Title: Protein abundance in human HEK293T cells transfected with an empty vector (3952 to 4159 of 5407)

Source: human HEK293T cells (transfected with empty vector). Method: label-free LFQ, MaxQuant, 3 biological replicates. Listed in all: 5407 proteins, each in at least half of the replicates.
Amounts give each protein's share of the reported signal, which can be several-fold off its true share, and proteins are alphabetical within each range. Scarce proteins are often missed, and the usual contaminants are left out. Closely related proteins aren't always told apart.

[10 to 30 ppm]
- ABCF3, ATP-binding cassette sub-family F member 3
- ABLIM1, Actin-binding LIM protein 1
- ADD2, Beta-adducin
- AIDA, Axin interactor, dorsalization-associated protein
- ALDH4A1, Delta-1-pyrroline-5-carboxylate dehydrogenase, mitochondrial
- ALG10/ALG10B, Dol-P-Glc:Glc(2)Man(9)GlcNAc(2)-PP-Dol alpha-1,2-glucosyltransferase
- ALG11, GDP-Man:Man(3)GlcNAc(2)-PP-Dol alpha-1,2-mannosyltransferase
- ALG13, UDP-N-acetylglucosamine transferase subunit ALG13
- ANKMY2, Ankyrin repeat and MYND domain-containing protein 2
- APC, Adenomatous polyposis coli protein
- APOBEC3C, DNA dC->dU-editing enzyme APOBEC-3C
- ARAP1, Arf-GAP with Rho-GAP domain, ANK repeat and PH domain-containing protein 1
- ARHGAP35, Rho GTPase-activating protein 35
- ARID1B, AT-rich interactive domain-containing protein 1B
- ARMC8, Armadillo repeat-containing protein 8
- ATG4C, Cysteine protease ATG4C
- AVEN, Cell death regulator Aven
- BAK1, Bcl-2 homologous antagonist/killer
- BBX, HMG box transcription factor BBX
- BCR, Breakpoint cluster region protein
- BLOC1S6, Biogenesis of lysosome-related organelles complex 1 subunit 6
- BMI1, Polycomb complex protein BMI-1
- BOLA1, BolA-like protein 1
- BRAT1, Integrator complex assembly factor BRAT1
- BRPF1, Peregrin
- BUD13, BUD13 homolog
- CASP6, Caspase-6
- CBLL1, E3 ubiquitin-protein ligase Hakai
- CBX2, Chromobox protein homolog 2
- CCDC93, Coiled-coil domain-containing protein 93
- CCDC97, Coiled-coil domain-containing protein 97
- CCNH, Cyclin-H
- CCZ1/CCZ1B, Vacuolar fusion protein CCZ1 homolog
- CDC23, Cell division cycle protein 23 homolog
- CEMIP2, Cell surface hyaluronidase CEMIP2
- CEP44, Centrosomal protein of 44 kDa
- CEP78, Centrosomal protein of 78 kDa
- CEPT1, Choline/ethanolaminephosphotransferase 1
- CHM, Rab proteins geranylgeranyltransferase component A 1
- CHMP2A, Charged multivesicular body protein 2a
- CHUK, Inhibitor of nuclear factor kappa-B kinase subunit alpha
- CIT, Citron Rho-interacting kinase
- CLTCL1, Clathrin heavy chain 2
- CNOT7, CCR4-NOT transcription complex subunit 7
- COG5, Conserved oligomeric Golgi complex subunit 5
- COG7, Conserved oligomeric Golgi complex subunit 7
- COPRS, Coordinator of PRMT5 and differentiation stimulator
- CPS1, Carbamoyl-phosphate synthase [ammonia], mitochondrial
- CXXC1, CXXC-type zinc finger protein 1
- DCAF16, DDB1- and CUL4-associated factor 16
- DDX49, Probable ATP-dependent RNA helicase DDX49
- DENND4C, DENN domain-containing protein 4C
- DFFB, DNA fragmentation factor subunit beta
- DHX33, ATP-dependent RNA helicase DHX33
- DHX40, Probable ATP-dependent RNA helicase DHX40
- DIP2B, Disco-interacting protein 2 homolog B
- DIS3L2, DIS3-like exonuclease 2
- DNAJB4, DnaJ homolog subfamily B member 4
- DNAJC21, DnaJ homolog subfamily C member 21
- DPYSL3, Dihydropyrimidinase-related protein 3
- DSN1, Kinetochore-associated protein DSN1 homolog
- EHMT2, Histone-lysine N-methyltransferase EHMT2
- EI24, Etoposide-induced protein 2.4 homolog
- ERCC1, DNA excision repair protein ERCC-1
- ERCC4, DNA repair endonuclease XPF
- ERI3, ERI1 exoribonuclease 3
- ESS2, Splicing factor ESS-2 homolog
- EXOC6, Exocyst complex component 6
- EYA3, Protein phosphatase EYA3
- FADD, FAS-associated death domain protein
- FMNL2, Formin-like protein 2
- FSAF1, 40S small subunit processome assembly factor 1
- GATC, Glutamyl-tRNA(Gln) amidotransferase subunit C, mitochondrial
- GCAT, 2-amino-3-ketobutyrate coenzyme A ligase, mitochondrial
- GGA2, ADP-ribosylation factor-binding protein GGA2
- GK/GK3, Glycerol kinase
- GNAQ, Guanine nucleotide-binding protein G(q) subunit alpha
- GOLGA2, Golgin subfamily A member 2
- GPRASP2, G-protein coupled receptor-associated sorting protein 2
- GSTCD, Glutathione S-transferase C-terminal domain-containing protein
- GTF2A1, Transcription initiation factor IIA subunit 1
- GTPBP3, 5-taurinomethyluridine-[tRNA] synthase subunit GTPB3, mitochondrial
- HAUS5, HAUS augmin-like complex subunit 5
- HLA-C, HLA class I histocompatibility antigen, C alpha chain
- HMGCL, Hydroxymethylglutaryl-CoA lyase, mitochondrial
- INPPL1, Phosphatidylinositol 3,4,5-trisphosphate 5-phosphatase 2
- INTS10, Integrator complex subunit 10
- IQCB1, IQ calmodulin-binding motif-containing protein 1
- IRF3, Interferon regulatory factor 3
- ITCH, E3 ubiquitin-protein ligase Itchy homolog
- ITPK1, Inositol-tetrakisphosphate 1-kinase
- KAT8, Histone acetyltransferase KAT8
- KYAT1, Kynurenine--oxoglutarate transaminase 1
- LPGAT1, Acyl-CoA:lysophosphatidylglycerol acyltransferase 1
- LSR, Lipolysis-stimulated lipoprotein receptor
- LSS, Lanosterol synthase
- MAPK8, Mitogen-activated protein kinase 8
- MARS2, Methionine--tRNA ligase, mitochondrial
- MED1, Mediator of RNA polymerase II transcription subunit 1
- MED12, Mediator of RNA polymerase II transcription subunit 12
- MED23, Mediator of RNA polymerase II transcription subunit 23
- MED28, Mediator of RNA polymerase II transcription subunit 28
- MED30, Mediator of RNA polymerase II transcription subunit 30
- MED8, Mediator of RNA polymerase II transcription subunit 8
- MEIS1, Homeobox protein Meis1
- MIA2, Melanoma inhibitory activity protein 2
- MICU2, Calcium uptake protein 2, mitochondrial
- MLF2, Myeloid leukemia factor 2
- MOCS2, Molybdopterin synthase catalytic subunit
- MRGBP, MRG/MORF4L-binding protein
- MT-CO1, Cytochrome c oxidase subunit 1
- MTHFSD, Methenyltetrahydrofolate synthase domain-containing protein
- NAA38, N-alpha-acetyltransferase 38, NatC auxiliary subunit
- NCOR1, Nuclear receptor corepressor 1
- NDUFAF1, Complex I intermediate-associated protein 30, mitochondrial
- NECAP1, Adaptin ear-binding coat-associated protein 1
- NEFM, Neurofilament medium polypeptide
- NFIA, Nuclear factor 1 A-type
- NOL12, Nucleolar protein 12
- NSL1, Kinetochore-associated protein NSL1 homolog
- NTHL1, Endonuclease III-like protein 1
- NUBPL, Iron-sulfur cluster transfer protein NUBPL
- NUF2, Kinetochore protein Nuf2
- OXR1, Oxidation resistance protein 1
- P4HA2, Prolyl 4-hydroxylase subunit alpha-2
- PAGR1, PAXIP1-associated glutamate-rich protein 1
- PAM16, Mitochondrial import inner membrane translocase subunit TIM16
- PARS2, Probable proline--tRNA ligase, mitochondrial
- PCCA, Propionyl-CoA carboxylase alpha chain, mitochondrial
- PFKFB3, 6-phosphofructo-2-kinase/fructose-2,6-bisphosphatase 3
- PLXNB2, Plexin-B2
- POLR1F, DNA-directed RNA polymerase I subunit RPA43
- POLR2D, DNA-directed RNA polymerase II subunit RPB4
- POLR3G, DNA-directed RNA polymerase III subunit RPC7
- PPCDC, Phosphopantothenoylcysteine decarboxylase
- PPIC, Peptidyl-prolyl cis-trans isomerase C
- PPM1E, Protein phosphatase 1E
- PPP1R9B, Neurabin-2
- PRKAB2, 5'-AMP-activated protein kinase subunit beta-2
- PRRC2B, Protein PRRC2B
- PRUNE1, Exopolyphosphatase PRUNE1
- RABGAP1L, Rab GTPase-activating protein 1-like
- RAD51C, DNA repair protein RAD51 homolog 3
- RALGAPA1, Ral GTPase-activating protein subunit alpha-1
- RANBP10, Ran-binding protein 10
- RANGRF, Ran guanine nucleotide release factor
- RAPH1, Ras-associated and pleckstrin homology domains-containing protein 1
- RASA1, Ras GTPase-activating protein 1
- RBMX2, RNA-binding motif protein, X-linked 2
- RCOR1, REST corepressor 1
- RDH13, Retinol dehydrogenase 13
- REL, Proto-oncogene c-Rel
- RFK, Riboflavin kinase
- RHOT1, Mitochondrial Rho GTPase 1
- RNF113A, E3 ubiquitin-protein ligase RNF113A
- RNF121, E3 ubiquitin ligase RNF121
- RPS6KB1, Ribosomal protein S6 kinase beta-1
- RPTOR, Regulatory-associated protein of mTOR
- RRP36, Ribosomal RNA processing protein 36 homolog
- RTF2, Replication termination factor 2
- SATB1, DNA-binding protein SATB1
- SEPTIN3, Neuronal-specific septin-3
- SERINC1, Serine incorporator 1
- SLC30A1, Proton-coupled zinc antiporter SLC30A1
- SLC30A9, Proton-coupled zinc antiporter SLC30A9, mitochondrial
- SMARCA1, SWI/SNF-related matrix-associated actin-dependent regulator of chromatin subfamily A member 1
- SMG8, Nonsense-mediated mRNA decay factor SMG8
- SPDL1, Protein Spindly
- SPOUT1, 28S rRNA (uridine-N(3))-methyltransferase
- SREK1IP1, Protein SREK1IP1
- SRGAP2, SLIT-ROBO Rho GTPase-activating protein 2
- STEAP3, Metalloreductase STEAP3
- STX8, Syntaxin-8
- SUDS3, Sin3 histone deacetylase corepressor complex component SDS3
- TAOK1, Serine/threonine-protein kinase TAO1
- TELO2, Telomere length regulation protein TEL2 homolog
- TJP2, Tight junction protein 2
- TLE1, Transducin-like enhancer protein 1
- TMEM11, Transmembrane protein 11, mitochondrial
- TMEM126A, Transmembrane protein 126A
- TMEM245, Transmembrane protein 245
- TRABD, TraB domain-containing protein
- TRAPPC1, Trafficking protein particle complex subunit 1
- TRIM65, E3 ubiquitin-protein ligase TRIM65
- TRIP4, Activating signal cointegrator 1
- TSC2, Tuberin
- TSEN34, tRNA-splicing endonuclease subunit Sen34
- TTC19, Tetratricopeptide repeat protein 19, mitochondrial
- TUBGCP4, Gamma-tubulin complex component 4
- TYW3, tRNA wybutosine-synthesizing protein 3 homolog
- UBR1, E3 ubiquitin-protein ligase UBR1
- USP11, Ubiquitin carboxyl-terminal hydrolase 11
- USP28, Ubiquitin carboxyl-terminal hydrolase 28
- USP48, Ubiquitin carboxyl-terminal hydrolase 48
- VARS2, Valine--tRNA ligase, mitochondrial
- VPS33B, Vacuolar protein sorting-associated protein 33B
- WDR59, GATOR2 complex protein WDR59
- WFS1, Wolframin
- WIPF2, WAS/WASL-interacting protein family member 2
- WIPI2, WD repeat domain phosphoinositide-interacting protein 2
- WRN, Bifunctional 3'-5' exonuclease/ATP-dependent helicase WRN
- XPO4, Exportin-4
- YES1, Tyrosine-protein kinase Yes
- ZBTB10, Zinc finger and BTB domain-containing protein 10
- ZFAND1, AN1-type zinc finger protein 1
- ZMYND8, MYND-type zinc finger-containing chromatin reader ZMYND8
- ZNF579, Zinc finger protein 579
- ZWINT, Outer kinetochore KNL1 complex subunit ZWINT